## TGGT1_280560 (selenide, water dikinase) in Toxoplasma gondii

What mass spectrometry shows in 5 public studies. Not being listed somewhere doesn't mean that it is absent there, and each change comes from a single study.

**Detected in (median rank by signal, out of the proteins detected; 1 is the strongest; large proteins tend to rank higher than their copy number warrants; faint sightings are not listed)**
- tachyzoites  no. 620 of 4400 (3 studies, 340 to 850)
- cultured cells  no. 720 of 2600 (1 study)

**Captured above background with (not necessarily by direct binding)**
- TgTEP-TurboID vs wild type, 30 min biotin — streptavidin pull-downs of biotinylated proteins from Toxoplasma gondii RH tachyzoites — 2.4-fold (n=3)